## Polar metabolites in the liver of 12-week-old germ-free mice

Liver from female and male germ-free mice, which have no microbiota, was extracted in aqueous methanol. Polar metabolites were measured by targeted HILIC LC-MS in negative mode.

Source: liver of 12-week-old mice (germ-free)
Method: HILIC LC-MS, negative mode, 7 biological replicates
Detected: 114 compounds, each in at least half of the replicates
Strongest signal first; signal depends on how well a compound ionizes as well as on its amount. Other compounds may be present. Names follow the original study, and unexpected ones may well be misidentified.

Taurine; Glucose; Inosine; Succinic acid; Glutathione; Xanthine; Pyroglutamic acid; Glutamine; Allantoin; Uridine; Maleic acid; Glutamic acid; Glutaric acid; 3-Hydroxybutyric acid; Hypoxanthine; 3-Methylpyruvic acid; Glucose 1-phosphate; dGMP; N-Acetylglutamic acid; Glycerol 3-phosphate; Xanthosine; Adipic acid.
Ribose; UMP; Histidine; Threonine; Trehalose; Guanosine; Serine; Gulonic acid gamma-lactone; 4-Acetamidobutanoic acid; Uracil; Aspartic acid; Sorbitol; Pterin; Pantothenic acid; N-Acetylleucine; N-Acetylserine; Alanine; Adenine; Phosphoethanolamine; Azelaic acid; Creatine; N-Acetylalanine.
Docosahexaenoic acid; N-Acetylaspartic acid; Ophthalmic acid; GMP; 2,6-Diaminoheptanedioic acid; Pimelic acid; Adenosine; IMP; Tyrosine; Suberic acid; Leucine; Arabitol; N-Acetylglucosamine; N-Methylglutamic acid; Methionine; S-Adenosylhomocysteine; Uric acid; Itaconic acid; Asparagine; N-Acetylmethionine; 2-Aminoethylphosphonic acid; Glucuronic acid.
UDP-N-acetylglucosamine; CMP; Gluconic acid; Citrulline; Dihydroxyacetone phosphate; trans-Aconitic acid; 4-Hydroxyproline; UDP-glucose; Riboflavin; Pyridoxal; Tryptophan; Urocanic acid; N-Acetyllysine; Glucosamine 6-phosphate; 6-Hydroxynicotinic acid; N-Acetylglucosaminylamine; Cystathionine; Guanidinosuccinic acid; Cytidine; Lysine; Arginine; Nicotinic acid.
2,4-Dihydroxyacetophenone; Methyl beta-D-galactoside; Sabinic acid; Ketoleucine; N-Formylmethionine; Corticosterone; 10-Hydroxydecanoic acid; Carnosine; Cortisol; Fucose; N-Acetylcysteine; Guanine; Orotic acid; 2-Oxoglutaric acid; Anserine; Ornithine; 4-Hydroxybenzoic acid; Hippuric acid; N-Acetylphenylalanine: detected in 6 of 7; Glucosamine: detected in 6 of 7; Thymidine: detected in 6 of 7; NADH.
N-Acetyltryptophan: detected in 5 of 7; Deoxyuridine: detected in 6 of 7; Shikimic acid; dCMP: detected in 5 of 7.

Taurine, glucose, inosine, succinate and glutathione lead the list, as expected for hepatocytes that conjugate bile acids, store glycogen and maintain a large glutathione pool. Glucose 1-phosphate, glycerol 3-phosphate and nucleotide monophosphates point to active carbohydrate and nucleotide metabolism.